== Cysteine synthase B (cysM) in Escherichia coli [P16703] ==

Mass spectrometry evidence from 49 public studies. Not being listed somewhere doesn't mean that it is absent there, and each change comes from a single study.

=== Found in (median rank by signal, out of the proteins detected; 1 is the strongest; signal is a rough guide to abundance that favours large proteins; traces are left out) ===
* cultured cells | no. 750 of 1900 (43 studies, middle half 550 to 1100)
* biofilm | no. 1400 of 2400 (1 study)
* cultured cells (Escherichia coli with Escherichia virus T7) | no. 1500 of 2700 (1 study)

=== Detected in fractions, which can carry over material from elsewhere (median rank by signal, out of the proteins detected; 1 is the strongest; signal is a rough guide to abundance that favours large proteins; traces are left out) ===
* culture medium (Escherichia phage lambda with Escherichia coli) | no. 360 of 1500 (1 study)
* cultured cells, insoluble fraction | no. 600 of 2200 (1 study)
* cultured cells, soluble fraction | no. 600 of 2100 (1 study)

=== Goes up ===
* periplasmic hGH production (DsbA signal peptide) vs empty vector — Escherichia coli W3110 Δrha cells carrying a rhamnose-inducible expression vector, grown in LB — 1.7-fold (n=3)
* periplasmic hGH production (Hbp signal peptide) vs empty vector — Escherichia coli W3110 Δrha cells carrying a rhamnose-inducible expression vector, grown in LB — 2.4-fold (n=3)
* periplasmic hGH production (PhoA signal peptide) vs empty vector — Escherichia coli W3110 Δrha cells carrying a rhamnose-inducible expression vector, grown in LB — 1.5-fold (n=3)
* rpoB H526Y mutant vs wild type — Escherichia coli MG1655 cultures grown to mid-log phase — 2.1-fold (n=3)
* early stationary phase vs exponential phase — Escherichia coli K-12 DH5α cells grown in M9LB medium — 1.4-fold (n=3)
* hfq deletion vs wild type — Escherichia coli K-12 MG1655 cells grown in Gutnick minimal medium and nitrogen-starved for 24 h — 2.1-fold (n=3)
* tusA deletion vs wild type — Escherichia coli BW25113 cells grown anaerobically in LB with nitrate — 1.5-fold (n=3)
* mnmA deletion vs wild type — Escherichia coli BW25113 cells grown anaerobically in LB with nitrate — 2.2-fold (n=3)

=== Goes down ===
* exponential phase vs lag phase — Escherichia coli K-12 DH5α cells grown in M9LB medium — 1.3-fold (n=3)
* exponential phase vs lag phase — OOPS interphase (protein-RNA adducts) from UV-cross-linked Escherichia coli K-12 DH5α cells grown in M9LB medium — 1.6-fold (n=3)
* nitroxoline-resistant mutant M1 vs wild type — Escherichia coli ATCC 25922 grown to early stationary phase in Mueller-Hinton broth — 2.1-fold (n=4)
* nitroxoline-resistant mutant M10 vs wild type — Escherichia coli ATCC 25922 grown to early stationary phase in Mueller-Hinton broth — 1.6-fold (n=4)
* glucose plus casamino acids vs glucose only, wild type — Escherichia coli BW25113 cells grown in M9 minimal medium — 1.6-fold (n=3)
* glucose plus casamino acids vs glucose only, argR deletion — Escherichia coli BW25113 cells grown in M9 minimal medium — 3.8-fold (n=3)

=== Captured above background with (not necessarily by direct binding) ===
* PL1 probe enrichment vs DMSO — probe-labelled proteins enriched from live Escherichia coli K12 ΔpdxJ cells — 5.8-fold (n=3)
* PL4 probe enrichment vs DMSO — probe-labelled proteins enriched from live Escherichia coli K12 ΔpdxJ cells — 26-fold (n=3)
* PL5 probe enrichment vs DMSO — probe-labelled proteins enriched from live Escherichia coli K12 ΔpdxJ cells — 27-fold (n=3)
* PL7 probe enrichment vs DMSO — probe-labelled proteins enriched from live Escherichia coli K12 ΔpdxJ cells — 31-fold (n=3); this study has 2 more such comparisons